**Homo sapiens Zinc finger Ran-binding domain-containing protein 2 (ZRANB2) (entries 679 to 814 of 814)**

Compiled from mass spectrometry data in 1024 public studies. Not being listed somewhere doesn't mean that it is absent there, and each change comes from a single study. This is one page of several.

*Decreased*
  day 12 of hepatogenic differentiation vs day 0 undifferentiated — human induced pluripotent stem cells undergoing hepatogenic differentiation — 1.8× (n=4)
  day 12 of HC3X differentiation vs day 0 undifferentiated — human induced pluripotent stem cells undergoing hepatogenic differentiation — 1.9× (n=4)
  day 20 of HC3X differentiation vs day 0 undifferentiated — human induced pluripotent stem cells undergoing hepatogenic differentiation — 3.6× (n=4)
  Ngn2-induced neurons (18 days) vs hiPSCs — human hiPSC-derived Ngn2-induced neurons vs human hiPSCs — 2.2× (n=2)
  ATG12 knockout vs wild type — day-12 induced neurons derived from human H9 embryonic stem cells — 1.4× (n=3)
  day 40 neurons vs undifferentiated iPSCs — human iPSC-derived NGN2-induced glial-free excitatory neurons (igNeurons) differentiated from iPSCs — 2.5× (n=3)
  day 7 of neuronal induction vs undifferentiated iPSCs — human iPSC-derived cells carrying doxycycline-inducible NGN2, cultured feeder-free — 1.7× (n=3)
  day 14 of neuronal induction vs undifferentiated iPSCs — human iPSC-derived cells carrying doxycycline-inducible NGN2, cultured feeder-free — 2.6× (n=3)
  ML792 (400 nM, 48 h) vs DMSO vehicle — human ChiPS4 induced pluripotent stem cells — quantified only in DMSO 0 h (n=4)
  day 10 of neuronal differentiation vs undifferentiated iPSCs — human KOLF2.1J iPSCs differentiated into neurons in culture — 1.8× (n=5)
  day 14 of neuronal differentiation vs undifferentiated iPSCs — human KOLF2.1J iPSCs differentiated into neurons in culture — 2.2× (n=5)
  day 21 of neuronal differentiation vs undifferentiated iPSCs — human KOLF2.1J iPSCs differentiated into neurons in culture — 2.7× (n=5)
  day 28 of neuronal differentiation vs undifferentiated iPSCs — human KOLF2.1J iPSCs differentiated into neurons in culture — 2.8× (n=5)
  day 5 vs day 0 of doxycycline-induced NGN3 differentiation — human NGN3-inducible iPSC-derived neurons (NGN3m line) differentiated in culture — 1.8× (n=3)
  day 5 vs day 3 of doxycycline-induced NGN3 differentiation — human NGN3-inducible iPSC-derived neurons (NGN3m line) differentiated in culture — 2.5× (n=3)
  H1N1 (MOI 5, 48 h) vs mock infection — human iPSC-derived (KOLF2.1J) neurons differentiated for 21 days — 2.6× (n=3)
  H1N1 (MOI 5, 5 days) vs mock infection — human iPSC-derived (KOLF2.1J) neurons differentiated for 21 days — 2.3× (n=3)
  day 11 of differentiation vs day 0 iPSCs — human Ff-I01 iPSCs differentiated into hepatocyte-like cells in 2D culture — 1.5× (n=3)
  day 13 of differentiation vs day 0 iPSCs — human Ff-I01 iPSCs differentiated into hepatocyte-like cells in 2D culture — 1.9× (n=3)
  day 17 of differentiation vs day 0 iPSCs — human Ff-I01 iPSCs differentiated into hepatocyte-like cells in 2D culture — 4× (n=2)
  day 21 of differentiation vs day 0 iPSCs — human Ff-I01 iPSCs differentiated into hepatocyte-like cells in 2D culture — 2.7× (n=3)
  fibrotic honeycomb airways vs non-fibrotic control airways — airway cells laser-microdissected from human lung tissue sections — 2.3× (n=6)
  palbociclib (7 days) vs DMSO, in serum-containing medium — human MDA-MB-231 breast cancer cells — 1.7× (n=2)
  palbociclib (7 days) vs DMSO, serum-free medium for the last 24 h — human MDA-MB-231 breast cancer cells — 1.4× (n=3)
  formalin-fixed paraffin-embedded vs fresh frozen preservation — WHO grade I meningioma tumour tissue from patients — 1.6× (n=8)
  day 18 vs day 0 of neuronal induction, 2D culture — human ReNcell neural stem cells differentiated into neurons — 2× (n=2)
  day 3 vs day 0 of neuronal induction, 3D culture — human ReNcell neural stem cells differentiated into neurons — 1.4× (n=2)
  day 8 vs day 0 of neuronal induction, 3D culture — human ReNcell neural stem cells differentiated into neurons — 1.4× (n=2)
  day 18 vs day 0 of neuronal induction, 3D culture — human ReNcell neural stem cells differentiated into neurons — 1.6× (n=2)
  retinoic acid in 10% FBS for 6 days vs undifferentiated — human SH-SY5Y neuroblastoma cells — 2.9× (n=3)
  retinoic acid then retinoic acid plus TPA in 10% FBS for 6 days vs undifferentiated — human SH-SY5Y neuroblastoma cells — 2.1× (n=3)
  retinoic acid in 3% FBS for 6 days vs undifferentiated — human SH-SY5Y neuroblastoma cells — 1.5× (n=3)
  2 days after wounding vs 1 day after wounding — full-thickness skin biopsies from leg wounds of healthy older adults — 1.7× (n=14)
  7 days after wounding vs 1 day after wounding — full-thickness skin biopsies from leg wounds of healthy older adults — 1.8× (n=14)
  aging vs control — human WI-38 fibroblast cells — 1.6×

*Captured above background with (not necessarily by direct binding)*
  TCL1A antibody pull-down vs IgG isotype control — immunoprecipitates from human chronic lymphocytic leukemia cells vs immunoprecipitates from human B-cell lysates — 3.3× (n=3)
  RP11-433J24.5 microprotein pull-down vs FLAG control — anti-FLAG pull-downs from human cells expressing FLAG-tagged constructs — 6.4× (n=3)
  AMANZI G RNA pull-down vs sense control RNA pull-down — RNA pull-downs from nuclear extract of human cultured cells — 2.9× (n=3)
  XIST RNA FISH+ labeling vs control — streptavidin pull-downs of biotinylated proteins from fixed human cultured cells — 2.2× (n=3)
  SpCas9-Flag pull-down vs negative control pull-down — anti-FLAG pull-downs from human DU145 cells — quantified only in SpCas9-Flag (n=3)
  EED pull-down vs IgG control, cycling cells — anti-EED pull-downs from human fibroblasts vs anti-IgG pull-downs from human fibroblasts — 2.2× (n=3)
  BirA*-ARGLU1 pull-down vs BirA* alone, both vehicle-treated — BioID streptavidin pull-downs of BirA*-ARGLU1 from human Flp-In T-REx 293 cells vs streptavidin pull-downs of BirA* control from human Flp-In T-REx 293 cells — quantified only in ARGLU1 vehicle (n=2)
  BirA*-ALKBH5 pull-down vs BirA* alone — streptavidin BioID pull-downs from human HEK293 T-REx Flp-In cells — 2.1× (n=3)
  METTL3-BirA* (C-terminal) pull-down vs BirA* alone — streptavidin BioID pull-downs from human HEK293 T-REx Flp-In cells — 2.1× (n=4)
  BirA*-METTL3 (N-terminal) pull-down vs BirA* alone — streptavidin BioID pull-downs from human HEK293 T-REx Flp-In cells — 2.6× (n=4)
  ADAR1 p150 EAA mutant bait vs GFP control bait, no interferon — tagged-bait pull-downs from human Flp-In T-REx 293 cells — 2.2× (n=3)
  BirA-ADAR1 p110 EAA mutant vs BirA-GFP, both poly(I:C) treated — BioID proximity-labeling pull-downs from human Flp-In T-REx 293 cells — quantified only in p110 EAA poly(I:C) (n=3)
  E273T envelope pull-down vs control pull-down — anti-FLAG pull-downs from human HaCaT keratinocytes expressing FLAG-tagged dengue virus envelope protein — quantified only in HaCaT E273T (n=3)
  RBM42-APEX2 pull-down vs parental control without APEX2, untreated — streptavidin pull-downs of biotinylated nuclear proteins from human HCT116 cells — quantified only in RBM42-APEX2 untreated (n=3)
  RNase H digestion of 28S rRNA vs no RNase H — UV-crosslinked human HCT116 cells, RNA-crosslinked proteins released by targeted RNase H digestion — 2.1× (n=5)
  TurboID-UPF3B wild type vs TurboID control — proximity-labelled proteins in human Flp-In T-REx 293 UPF3B knockout cells — quantified only in UPF3B wild type (n=3)
  EYA4-APEX vs cytosolic APEX — APEX proximity-labelling streptavidin pull-downs from human HEK293 cells expressing mu-opioid receptor — 6.5× (n=3)
  KAT6A wild-type pull-down vs GFP alone — anti-FLAG pull-downs from human HEK293 cells stably expressing FLAG-HA-tagged proteins — 2.4× (n=2)
  KAT6A WH1 KQ-AA mutant pull-down vs GFP alone — anti-FLAG pull-downs from human HEK293 cells stably expressing FLAG-HA-tagged proteins — 2.2× (n=3)
  hydroxylamine-treated (S-palmitoylated protein enrichment) vs no hydroxylamine control — acyl-biotin exchange streptavidin pull-downs from human HEK293 cells — 5.5× (n=4)
  anti-TOMM20 antibody vs control IgG — antibody-guided proximity-labeling pull-downs from human HEK293T cells — 5.2× (n=3)
  H1.2 pull-down vs empty beads — Strep-Tactin pull-downs from human HEK293T cell lysate — 100× (n=3)
  H1.2 pull-down vs beads only — Strep-tag pull-downs from human HEK293T cell lysate with recombinant H1.2 bait vs Strep-tag pull-downs from human HEK293T cell lysate with no bait protein — 22× (n=3)
  ZBTB11-GFP pull-down vs GFP alone — anti-GFP chromatin pull-downs from human HEK293T cells with doxycycline-induced GFP-tagged protein — quantified only in ZBTB11-GFP (n=2)
  ZBTB7A-GFP pull-down vs GFP alone — anti-GFP chromatin pull-downs from human HEK293T cells with doxycycline-induced GFP-tagged protein — quantified only in ZBTB7A-GFP (n=2)
  APEX2-lamin A fusion vs free APEX2 — streptavidin pull-downs of biotinylated proteins from live human HEK293T cells expressing APEX2 constructs — quantified only in APEX2-lamin (n=4)
  VPS72 antibody IP vs GFP antibody IP — native mononucleosome chromatin immunoprecipitates from human HEK293T cells — 6.9× (n=2)
  HBc-HA pull-down vs empty vector control pull-down — anti-HA pull-downs from human HepG2-NTCP cells transfected with empty vector or HA-tagged hepatitis B virus core protein — quantified only in HBc-HA (n=3)
  probe BG135 pull-down vs control beads — streptavidin bead pull-downs from lysate of human INA-6 myeloma cells — 800× (n=3)
  His6-Max pull-down vs His6-GFP control pull-down — His6-tagged bait pull-downs on m-IMAC columns from human MCF-7 cell lysate — 17× (n=3, technical repeats)
  FLAG-CT45 pull-down vs FLAG alone — anti-FLAG pull-downs from human OVCAR5 cells — 2.1× (n=3)
  TurboID-Δ133p53α pull-down vs TurboID alone — streptavidin pull-downs from human U2OS Flp-In T-REx cells expressing TurboID fusions, induced with tetracycline for 24 h — quantified only in Δ133p53α (n=3)
  TurboID-Δ133p53β pull-down vs TurboID alone — streptavidin pull-downs from human U2OS Flp-In T-REx cells expressing TurboID fusions, induced with tetracycline for 24 h — quantified only in Δ133p53β (n=3)
  TurboID-Δ40p53α pull-down vs TurboID alone — streptavidin pull-downs from human U2OS Flp-In T-REx cells expressing TurboID fusions, induced with tetracycline for 24 h — quantified only in Δ40p53α (n=3)

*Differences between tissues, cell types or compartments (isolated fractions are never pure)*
  embryonal carcinoma cells vs foreskin fibroblasts — Homo sapiens — quantified only in EC cells (n=3)
  primary adipocytes vs stromal vascular fraction — Homo sapiens — 2.6× lower (n=7)
  immune-enriched vs tumor-enriched cellular neighborhood — archival FFPE triple-negative breast cancer tissue, laser-microdissected cellular neighborhoods — 1.8× lower (n=4)
  membrane/organelle fraction vs cytosol, resting cells — Homo sapiens CD4+ T cells — 1.7× higher (n=3)
  embryonic stem cells vs foreskin fibroblasts — Homo sapiens — quantified only in hESCs (n=3)
  fibroblasts vs iPSCs — Homo sapiens — 1.5× lower (n=3)
  foreskin fibroblasts vs H9 embryonic stem cells — Homo sapiens — 1.4× lower (n=3)
  foreskin fibroblasts vs HS980 embryonic stem cells — Homo sapiens — 1.4× lower (n=3)
  microsomes vs cell lysate — human HEK293T cells expressing cleavable epitope-tagged REEP5 — 2.3× lower (n=3)
  microsomes vs cell lysate — human HEK293T cells expressing cleavable epitope-tagged SEC61b — 2.7× lower (n=3)
  Huh-7 Lunet hepatoma cells vs HEK293 cells — Homo sapiens — 2.7× lower (n=4)
  liver sinusoidal endothelial cells vs hepatocytes — Homo sapiens — 6.3× higher (n=3)

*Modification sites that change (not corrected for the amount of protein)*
  K54 acetylation (O95218): MS-275 (3 µM, 24 h) vs untreated — human HAP1 cells — 1.5× lower (n=3)
  K54 acetylation (O95218): KANSL2 knockout vs wild type — human JJN3 multiple myeloma cells — 1.5× higher (n=4)
  S120 phosphorylation (O95218): monkeypox virus infection (24 h) vs mock — human foreskin fibroblast HFF-1 cells — 2.2× lower (n=5)
  S120 phosphorylation (O95218): calcium ionophore-derived EVs (30 min) vs PBS — human HMEC-1 microvascular endothelial cells — 2× lower (n=3)
  S120 phosphorylation (O95218): activation for 6 h vs unstimulated — human Jurkat T cells — 2.7× lower (n=3)
  S120 phosphorylation (O95218): SCF (8 min) vs untreated — human skin-derived mast cells cultured from skin — 1.9× higher (n=3)
  S120 phosphorylation (O95218): SCF (8 min) vs untreated — human skin-derived mast cells cultured from foreskin tissue — 1.9× higher (n=3)
  S120 phosphorylation (O95218): 4 days vs 0 min of differentiation — human pluripotent stem cells differentiating into cerebral organoids — 1.4× higher (n=4)
  S120 phosphorylation (O95218): 8 days vs 0 min of differentiation — human pluripotent stem cells differentiating into cerebral organoids — 1.4× higher (n=4)
  S120 phosphorylation (O95218): MRTX1257 (72 h) vs DMSO — human SW837 colorectal cancer cells — 1.4× lower (n=4)
  S143 phosphorylation (O95218): 8 days vs 0 min of differentiation — human pluripotent stem cells differentiating into cerebral organoids — 1.4× higher (n=4)
  S153 phosphorylation (O95218): mavacamten vs DMSO control — human cardiac organoids derived from pluripotent stem cells in culture — quantified only in Mavacamten (n=4)
  S153 phosphorylation (O95218): bFGF (50 ng/ml, 5 min) vs PBS, both with C7 pretreatment — human D425 medulloblastoma cells — 1.4× higher (n=2)
  S153 phosphorylation (O95218): activation for 6 h vs unstimulated — human Jurkat T cells — 1.8× lower (n=3)
  S153 phosphorylation (O95218): okadaic acid vs untreated — human retinal pigment epithelial cells — 1.5× lower (n=3)
  S153 phosphorylation (O95218): differentiated adipocytes (solvent) vs preadipocytes — differentiated human SGBS adipocytes at day 12 vs human SGBS preadipocytes — 5.5× lower (n=4)
  S153 phosphorylation (O95218): ETC-159 (56 h) vs vehicle — orthotopic xenograft tumours of human HPAF-II pancreatic cancer cells in NSG mice — 1.8× lower (n=5)
  S165 phosphorylation (O95218): hypoxia and glucose deprivation vs normoxia and glucose-replete — human 5637 bladder cancer cells — quantified only in 5637 normoxia (n=3)
  S181 phosphorylation (O95218): hypoxia and glucose deprivation vs normoxia and glucose-replete — human 5637 bladder cancer cells — 3.6× lower (n=3)
  S181 phosphorylation (O95218): SARS-CoV-2 infection (24 h) vs mock — human A549-ACE2 cells — 1.6× lower (n=3)
  S181 phosphorylation (O95218): orthochromatic stage vs polychromatophilic stage — FACS-sorted erythroid cells from in vitro differentiation of human CD34+ hematopoietic stem and progenitor cells — 2.5× lower (n=4)
  S181 phosphorylation (O95218): monkeypox virus infection (24 h) vs mock — human foreskin fibroblast HFF-1 cells — 2.2× lower (n=5)
  S181 phosphorylation (O95218): vvDD-IL2 vaccinia virus infection vs mock — human PANC-1 pancreatic carcinoma cells — 1.5× lower (n=4)
  S181 phosphorylation (O95218): copanlisib (24 h) vs vehicle control (24 h) — human pancreatic ductal adenocarcinoma cells — 2.1× lower (n=3)
  S181 phosphorylation (O95218): copanlisib plus subasumstat (24 h) vs vehicle control (24 h) — human pancreatic ductal adenocarcinoma cells — 1.7× lower (n=3)
  S181 phosphorylation (O95218): 8 days vs 0 min of differentiation — human pluripotent stem cells differentiating into cerebral organoids — 1.5× lower (n=4)
  S188 phosphorylation (O95218): calcium ionophore-derived EVs (30 min) vs PBS — human HMEC-1 microvascular endothelial cells — 2.3× lower (n=3)
  S188 phosphorylation (O95218): activation for 6 h vs unstimulated — human Jurkat T cells — 2.4× lower (n=3)
  S188 phosphorylation (O95218): okadaic acid vs untreated — human retinal pigment epithelial cells — 1.5× lower (n=3)
  S188 phosphorylation (O95218): 2 µM rosiglitazone vs solvent control — differentiated human SGBS adipocytes at day 12 — 2.3× higher (n=4)
  S188 phosphorylation (O95218): differentiated adipocytes (solvent) vs preadipocytes — differentiated human SGBS adipocytes at day 12 vs human SGBS preadipocytes — 2.6× lower (n=4)
  S188 phosphorylation (O95218): MRTX1257 (72 h) vs DMSO — human SW837 colorectal cancer cells — 1.4× lower (n=4)
  S188 phosphorylation (O95218): hypoxia and glucose deprivation vs normoxia and glucose-replete — human T24 bladder cancer cells — 1.7× higher (n=3)
  S193 phosphorylation (O95218): CT45 siRNA vs control siRNA, untreated — human 59M ovarian cancer cells — 2.3× higher (n=4)
  S193 phosphorylation (O95218): cisplatin for 24 h vs untreated, V5-CT45 cells — human OVCAR5 ovarian cancer cells — 3.1× higher (n=4)
  S193 phosphorylation (O95218): 2 µM rosiglitazone vs solvent control — differentiated human SGBS adipocytes at day 12 — 2.5× higher (n=4)
  S193 phosphorylation (O95218): differentiated adipocytes (solvent) vs preadipocytes — differentiated human SGBS adipocytes at day 12 vs human SGBS preadipocytes — 3.9× lower (n=4)
  S268 phosphorylation (O95218): 8 days vs 0 min of differentiation — human pluripotent stem cells differentiating into cerebral organoids — 1.6× lower (n=4)
  S280 phosphorylation (O95218): 30 min anti-IgM stimulation vs unstimulated, both with DMSO solvent — human BL-2 Burkitt lymphoma cells — 1.9× lower (n=2)
  S280 phosphorylation (O95218): MRTX1257 (24 h) vs DMSO — human NCI-H358 lung cancer cells — 3.8× higher (n=4)
  S280 phosphorylation (O95218): MRTX1257 (72 h) vs DMSO — human NCI-H358 lung cancer cells — 2.1× higher (n=4)
  S280 phosphorylation (O95218): 10% serum (10 min) vs untreated — human HaCaT cells — 2× lower (n=4)
  S280 phosphorylation (O95218): MRTX1257 (24 h) vs DMSO — human MIA PaCa-2 pancreatic cancer cells — 2.5× higher (n=4)
  S280 phosphorylation (O95218): z-VAD-FMK added to carfilzomib vs carfilzomib alone — human MM.1S multiple myeloma cells — 6.1× lower (n=3)
  S280 phosphorylation (O95218): brigatinib (2.5 µM, 24 h) vs untreated — human OVCAR-8 ovarian cancer cells — 2.2× higher (n=3)
  S280 phosphorylation (O95218): vvDD-IL2 vaccinia virus infection vs mock — human PANC-1 pancreatic carcinoma cells — 1.8× lower (n=4)
  S280 phosphorylation (O95218): kinase-dead DYRK1A(K188R)-SFB vs wild-type DYRK1A-SFB overexpression — human RPE-1 retinal pigment epithelial cells — 1.3× lower (n=4)
  S280 phosphorylation (O95218): 1 day vs 0 min of differentiation — human pluripotent stem cells differentiating into cerebral organoids — 1.5× lower (n=4)
  S280 phosphorylation (O95218): 8 days vs 0 min of differentiation — human pluripotent stem cells differentiating into cerebral organoids — 2.1× lower (n=4)
  S295 phosphorylation (O95218): vvDD-IL2 vaccinia virus infection vs mock — human PANC-1 pancreatic carcinoma cells — 1.4× lower (n=4)
  S295 phosphorylation (O95218): 8 days vs 0 min of differentiation — human pluripotent stem cells differentiating into cerebral organoids — 1.5× lower (n=4)
  S9 phosphorylation (O95218): 10% serum (10 min) vs untreated — human ML-1 cells — 6.3× lower (n=4)
  S9 phosphorylation (O95218): LB-100 (4 µM, 12 h) vs untreated — human SW-480 colorectal adenocarcinoma cells — 5.8× higher (n=4)
  T90 phosphorylation (O95218): 30 min anti-IgM stimulation vs unstimulated, both with DMSO solvent — human BL-2 Burkitt lymphoma cells — 3.5× lower (n=2)
  Y114 phosphorylation (O95218): 30 min anti-IgM stimulation vs unstimulated, both with DMSO solvent — human BL-2 Burkitt lymphoma cells — 2.3× higher (n=2)